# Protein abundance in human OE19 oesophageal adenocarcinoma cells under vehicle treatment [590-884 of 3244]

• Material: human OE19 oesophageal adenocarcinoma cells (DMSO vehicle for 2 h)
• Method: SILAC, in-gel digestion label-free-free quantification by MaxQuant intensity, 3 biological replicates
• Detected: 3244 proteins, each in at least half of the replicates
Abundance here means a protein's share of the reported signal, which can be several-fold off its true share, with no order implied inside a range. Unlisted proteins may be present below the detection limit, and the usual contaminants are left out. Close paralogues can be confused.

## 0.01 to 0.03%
Medium-chain specific acyl-CoA dehydrogenase, mitochondrial (ACADM); Acetyl-CoA acetyltransferase, mitochondrial (ACAT1); Acetyl-CoA acetyltransferase, cytosolic (ACAT2); Cytosolic acyl coenzyme A thioester hydrolase (ACOT7); Peroxisomal acyl-coenzyme A oxidase 1 (ACOX1); Fatty acid CoA ligase Acsl3 (ACSL3); Adenylosuccinate synthetase isozyme 2 (ADSS2); Activator of 90 kDa heat shock protein ATPase homolog 1 (AHSA1); Apoptosis-inducing factor 1, mitochondrial (AIFM1); Adenylate kinase 2, mitochondrial (AK2); GTP:AMP phosphotransferase AK3, mitochondrial (AK3); CD166 antigen (ALCAM); Dolichyl-phosphate beta-glucosyltransferase (ALG5); Annexin A7 (ANXA7); AP-1 complex subunit mu-2 (AP1M2); AP-2 complex subunit alpha-1 (AP2A1); Acylamino-acid-releasing enzyme (APEH); Apoptosis inhibitor 5 (API5); ADP-ribosylation factor 4 (ARF4); Actin-related protein 2/3 complex subunit 1B (ARPC1B); Actin-related protein 2/3 complex subunit 3 (ARPC3); Beta-arrestin-1 (ARRB1); Argininosuccinate lyase (ASL); Sodium/potassium-transporting ATPase subunit beta-3 (ATP1B3); ATP synthase F(1) complex subunit gamma, mitochondrial (ATP5F1C); ATP synthase peripheral stalk subunit b, mitochondrial (ATP5PB); ATP synthase peripheral stalk subunit d, mitochondrial (ATP5PD); BRCA2 and CDKN1A-interacting protein (BCCIP).
Transcription factor BTF3 (BTF3); Mitotic checkpoint protein BUB3 (BUB3); Calumenin (CALU); Calcium/calmodulin-dependent protein kinase type II subunit delta (CAMK2D); Calpain-2 catalytic subunit (CAPN2); Cysteine--tRNA ligase, cytoplasmic (CARS1); Catalase (CAT); CD2-associated protein (CD2AP); Hsp90 co-chaperone Cdc37 (CDC37); Cadherin-17 (CDH17); Cyclin-dependent kinase 1 (CDK1); Chromodomain-helicase-DNA-binding protein 4 (CHD4); Charged multivesicular body protein 2a (CHMP2A); Charged multivesicular body protein 4b (CHMP4B); Calcineurin B homologous protein 1 (CHP1); CAP-Gly domain-containing linker protein 1 (CLIP1); Clathrin light chain A (CLTA); Clathrin light chain B (CLTB); Clathrin heavy chain 1 (CLTC); Collagen alpha-1(VI) chain (COL6A1); Cartilage oligomeric matrix protein (COMP); COP9 signalosome complex subunit 4 (COPS4); Coactosin-like protein (COTL1); Cytochrome c oxidase subunit 5A, mitochondrial (COX5A); Cysteine-rich protein 1 (CRIP1); C-terminal-binding protein 2 (CTBP2); Catenin delta-1 (CTNND1); Cullin-4B (CUL4B).
NADH-cytochrome b5 reductase 3 (CYB5R3); Cytochrome c (CYCS); CYFIP-related Rac1 interactor B (CYRIB); Dolichyl-diphosphooligosaccharide--protein glycosyltransferase subunit DAD1 (DAD1); m7GpppX diphosphatase (DCPS); D-dopachrome decarboxylase (DDT/DDTL); Probable ATP-dependent RNA helicase DDX5 (DDX5); Protein DEK (DEK); Dehydrogenase/reductase SDR family member 7B (DHRS7B); DnaJ homolog subfamily C member 3 (DNAJC3); 5-hydroxymethyl-dUMP N-hydrolase (DNPH1); Dolichol-phosphate mannosyltransferase subunit 1 (DPM1); Developmentally-regulated GTP-binding protein 1 (DRG1); Desmoplakin (DSP); Thymidylate kinase (DTYMK); Enoyl-CoA delta isomerase 1, mitochondrial (ECI1); Eukaryotic translation initiation factor 2A (EIF2A); Eukaryotic translation initiation factor 3 subunit B (EIF3B); Eukaryotic translation initiation factor 3 subunit D (EIF3D); Eukaryotic translation initiation factor 3 subunit G (EIF3G); Eukaryotic translation initiation factor 3 subunit H (EIF3H); Eukaryotic translation initiation factor 3 subunit I (EIF3I); Band 4.1-like protein 1 (EPB41L1); Epithelial cell adhesion molecule (EPCAM); Epithelial splicing regulatory protein 1 (ESRP1); Eukaryotic peptide chain release factor subunit 1 (ETF1); Persulfide dioxygenase ETHE1, mitochondrial (ETHE1); Phenylalanine--tRNA ligase alpha subunit (FARSA).
Farnesyl pyrophosphate synthase (FDPS); Filamin-B (FLNB); RNA-binding protein FUS (FUS); Galactose mutarotase (GALM); Elongation factor G, mitochondrial (GFM1); GDP-L-fucose synthase (GFUS); Gamma-glutamylcyclotransferase (GGCT); PDZ domain-containing protein GIPC1 (GIPC1); Lactoylglutathione lyase (GLO1); Glyoxalase domain-containing protein 4 (GLOD4); Glutaredoxin-3 (GLRX3); GMP synthase [glutamine-hydrolyzing] (GMPS); Guanine nucleotide-binding protein G(I)/G(S)/G(T) subunit beta-2 (GNB2/GNB4); Glyoxylate reductase/hydroxypyruvate reductase (GRHPR); Gelsolin (GSN); Glutathione synthetase (GSS); Glutathione S-transferase kappa 1 (GSTK1); Glutathione S-transferase omega-1 (GSTO1); Histone H2A type 1-J (H2AC14/H2AC12/H2AJ/…); Very-long-chain (3R)-3-hydroxyacyl-CoA dehydratase 3 (HACD3); Histidine--tRNA ligase, cytoplasmic (HARS1); Histone deacetylase 4 (HDAC4); Histone deacetylase 7 (HDAC7); Hexokinase-1 (HK1); Heterogeneous nuclear ribonucleoprotein A0 (HNRNPA0); Heterogeneous nuclear ribonucleoprotein D-like (HNRNPDL); Heterogeneous nuclear ribonucleoprotein H3 (HNRNPH3); Very-long-chain 3-oxoacyl-CoA reductase (HSD17B12).
Isocitrate dehydrogenase [NADP], mitochondrial (IDH2); Isocitrate dehydrogenase [NAD] subunit alpha, mitochondrial (IDH3A); Insulin-like growth factor 2 mRNA-binding protein 3 (IGF2BP3); Interleukin enhancer-binding factor 3 (ILF3); Integrin alpha-6 (ITGA6); KH domain-containing, RNA-binding, signal transduction-associated protein 1 (KHDRBS1); Lysosome-associated membrane glycoprotein 1 (LAMP1); Mitochondrial proton/calcium exchanger protein (LETM1); Galectin-1 (LGALS1); Leukotriene A-4 hydrolase (LTA4H); Putative RNA-binding protein Luc7-like 2 (LUC7L2); Acyl-protein thioesterase 1 (LYPLA1); Mitogen-activated protein kinase kinase kinase 4 (MAP3K4); Methionine--tRNA ligase, cytoplasmic (MARS1); S-adenosylmethionine synthase isoform type-2 (MAT2A); Matrin-3 (MATR3); DNA replication licensing factor MCM4 (MCM4); DNA replication licensing factor MCM5 (MCM5); DNA replication licensing factor MCM6 (MCM6); NADP-dependent malic enzyme (ME1); Malectin (MLEC); 3-mercaptopyruvate sulfurtransferase (MPST); Small ribosomal subunit protein mS27 (MRPS27); S-methyl-5'-thioadenosine phosphorylase (MTAP); Protein LYRIC (MTDH); Mucin-1 (MUC1); N-alpha-acetyltransferase 50 (NAA50); Nucleosome assembly protein 1-like 1 (NAP1L1).
Nicotinate phosphoribosyltransferase (NAPRT); Nuclear autoantigenic sperm protein (NASP); NADH-ubiquinone oxidoreductase 75 kDa subunit, mitochondrial (NDUFS1); Glycylpeptide N-tetradecanoyltransferase 1 (NMT1); NSFL1 cofactor p47 (NSFL1C); Cleavage and polyadenylation specificity factor subunit 5 (NUDT21); ADP-sugar pyrophosphatase (NUDT5); Dynamin-like GTPase OPA1, mitochondrial (OPA1); Protein kinase C and casein kinase substrate in neurons protein 2 (PACSIN2); Platelet-activating factor acetylhydrolase IB subunit alpha2 (PAFAH1B2); Serine/threonine-protein kinase PAK 1 (PAK1); Poly [ADP-ribose] polymerase 1 (PARP1); Protein PBDC1 (PBDC1); Prenylcysteine oxidase 1 (PCYOX1); Programmed cell death protein 5 (PDCD5); Pyruvate dehydrogenase E1 component subunit beta, mitochondrial (PDHB); PDZ and LIM domain protein 5 (PDLIM5); Prefoldin subunit 2 (PFDN2); 6-phosphogluconolactonase (PGLS); Phosphatidylinositol transfer protein beta isoform (PITPNB); Pleckstrin homology domain-containing family N member 1 (PLEKHN1); Protein POF1B (POF1B); DNA-directed RNA polymerases I and III subunit RPAC1 (POLR1C); Serine/threonine-protein phosphatase PP1-beta catalytic subunit (PPP1CB); Serine/threonine-protein phosphatase 1 regulatory subunit 10 (PPP1R10); Protein phosphatase 1 regulatory subunit 7 (PPP1R7); Serine/threonine-protein phosphatase 2A catalytic subunit alpha isoform (PPP2CA); Serine/threonine-protein phosphatase 2A 55 kDa regulatory subunit B alpha isoform (PPP2R2A).
Serine/threonine-protein phosphatase 2A 56 kDa regulatory subunit delta isoform (PPP2R5D); Peroxiredoxin-4 (PRDX4); Protein arginine N-methyltransferase 5 (PRMT5); Ribose-phosphate pyrophosphokinase 2 (PRPS2); Phosphoribosyl pyrophosphate synthase-associated protein 2 (PRPSAP2); Proteasome subunit beta type-1 (PSMB1); Proteasome subunit beta type-4 (PSMB4); Proteasome subunit beta type-7 (PSMB7); 26S proteasome non-ATPase regulatory subunit 12 (PSMD12); 26S proteasome non-ATPase regulatory subunit 14 (PSMD14); 26S proteasome non-ATPase regulatory subunit 4 (PSMD4); 26S proteasome non-ATPase regulatory subunit 7 (PSMD7); 26S proteasome non-ATPase regulatory subunit 8 (PSMD8); Prostaglandin E synthase 2 (PTGES2); Serine/threonine-protein phosphatase 2A activator (PTPA); Poly(U)-binding-splicing factor PUF60 (PUF60); Pseudouridylate synthase 7 homolog (PUS7); Sulfhydryl oxidase 1 (QSOX1); Ras-related protein Rab-25 (RAB25); Ras-related protein Rab-8A (RAB8A/RAB8B); Ran GTPase-activating protein 1 (RANGAP1); Histone-binding protein RBBP7 (RBBP7); Transforming protein RhoA (RHOA); Aminopeptidase B (RNPEP); Large ribosomal subunit protein uL22 (RPL17); Large ribosomal subunit protein eL24 (RPL24); Large ribosomal subunit protein eL30 (RPL30); Large ribosomal subunit protein eL32 (RPL32).
Large ribosomal subunit protein eL34 (RPL34); Large ribosomal subunit protein eL38 (RPL38); Large ribosomal subunit protein P1 (RPLP1); Regulation of nuclear pre-mRNA domain-containing protein 1B (RPRD1B); Small ribosomal subunit protein uS10 (RPS20); Small ribosomal subunit protein eS24 (RPS24); Ribosomal protein S6 kinase alpha-1 (RPS6KA1); Reticulon-4 (RTN4); SUMO-activating enzyme subunit 1 (SAE1); Scaffold attachment factor B1 (SAFB); Small COPII coat GTPase SAR1A (SAR1A); Lysosome membrane protein 2 (SCARB2); Sterol carrier protein 2 (SCP2); Succinate dehydrogenase [ubiquinone] flavoprotein subunit, mitochondrial (SDHA); Vesicle-trafficking protein SEC22b (SEC22B); Protein transport protein Sec23A (SEC23A); Protein transport protein Sec24A (SEC24A); Sideroflexin-1 (SFXN1); SH3 domain-binding glutamic acid-rich-like protein 3 (SH3BGRL3); Endophilin-B2 (SH3GLB2); Serine hydroxymethyltransferase, mitochondrial (SHMT2); Mitochondrial 2-oxoglutarate/malate carrier protein (SLC25A11); ADP/ATP translocase 3 (SLC25A6); Large neutral amino acids transporter small subunit 1 (SLC7A5); U1 small nuclear ribonucleoprotein 70 kDa (SNRNP70); U2 small nuclear ribonucleoprotein A' (SNRPA1); Small nuclear ribonucleoprotein-associated proteins B and B' (SNRPB/SNRPN); Small nuclear ribonucleoprotein Sm D1 (SNRPD1).
Small nuclear ribonucleoprotein Sm D2 (SNRPD2); Small nuclear ribonucleoprotein Sm D3 (SNRPD3); Small nuclear ribonucleoprotein E (SNRPE); Superoxide dismutase [Cu-Zn] (SOD1); Sequestosome-1 (SQSTM1); Signal recognition particle subunit SRP54 (SRP54); Signal recognition particle subunit SRP68 (SRP68); Signal recognition particle subunit SRP72 (SRP72); Signal recognition particle receptor subunit beta (SRPRB); Serine/arginine-rich splicing factor 6 (SRSF6); Translocon-associated protein subunit alpha (SSR1); Translocon-associated protein subunit delta (SSR4); FACT complex subunit SSRP1 (SSRP1); Serine/threonine-protein kinase 24 (STK24); Stomatin-like protein 2, mitochondrial (STOML2); Succinate--CoA ligase [ADP/GDP-forming] subunit alpha, mitochondrial (SUCLG1); Surfeit locus protein 4 (SURF4); TAR DNA-binding protein 43 (TARDBP); Tubulin-folding cofactor B (TBCB); Protein TFG (TFG); Mitochondrial import inner membrane translocase subunit TIM44 (TIMM44); Mitochondrial import inner membrane translocase subunit TIM50 (TIMM50); Transmembrane 9 superfamily member 2 (TM9SF2); Transmembrane 9 superfamily member 3 (TM9SF3); Transmembrane protein 214 (TMEM214); Tropomodulin-3 (TMOD3); Thioredoxin-related transmembrane protein 1 (TMX1); Mitochondrial import receptor subunit TOM22 homolog (TOMM22).
DNA topoisomerase 1 (TOP1); Tropomyosin alpha-1 chain (TPM1); Tripartite motif-containing protein 16 (TRIM16); Translin (TSN); Tubulin--tyrosine ligase-like protein 12 (TTLL12); Titin (TTN); Tubulin alpha-1C chain (TUBA1C); Tubulin beta-6 chain (TUBB6); SUMO-activating enzyme subunit 2 (UBA2); Ubiquitin-conjugating enzyme E2 L3 (UBE2L3/UBE2L5); NEDD8-conjugating enzyme Ubc12 (UBE2M); Ubiquitin-conjugating enzyme E2 N (UBE2N/UBE2NL); Ubiquilin-1 (UBQLN1); Ubiquitin carboxyl-terminal hydrolase isozyme L3 (UCHL3); Ubiquitin recognition factor in ER-associated degradation protein 1 (UFD1); Uridine 5'-monophosphate synthase (UMPS); Protein unc-45 homolog A (UNC45A); General vesicular transport factor p115 (USO1); Vinculin (VCL); Vacuolar protein sorting-associated protein 26A (VPS26A); Tryptophan--tRNA ligase, cytoplasmic (WARS1); Exportin-1 (XPO1); Exportin-7 (XPO7).

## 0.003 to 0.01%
Mitochondrial disaggregase (CLPB); Collagen alpha-1(I) chain (COL1A1); Cold shock domain-containing protein E1 (CSDE1); Cytochrome c1, heme protein, mitochondrial (CYC1); Dehydrogenase/reductase SDR family member 7 (DHRS7); Elongin-B (ELOB); Echinoderm microtubule-associated protein-like 2 (EML2); Peptidyl-prolyl cis-trans isomerase FKBP10 (FKBP10); Guanine nucleotide-binding protein G(i) subunit alpha-2 (GNAI2); Histone H1.4 (H1-4/H1-3).
Histone H3.2 (H3C15/H3-4/H3-3A/…); High mobility group protein B2 (HMGB2); Isochorismatase domain-containing protein 2 (ISOC2); Ladinin-1 (LAD1); Macrophage migration inhibitory factor (MIF); 2-oxoglutarate dehydrogenase complex component E1 (OGDH); Plakophilin-3 (PKP3); cAMP-dependent protein kinase catalytic subunit alpha (PRKACA/PRKACB); Sorting nexin-12 (SNX12); Signal recognition particle 14 kDa protein (SRP14).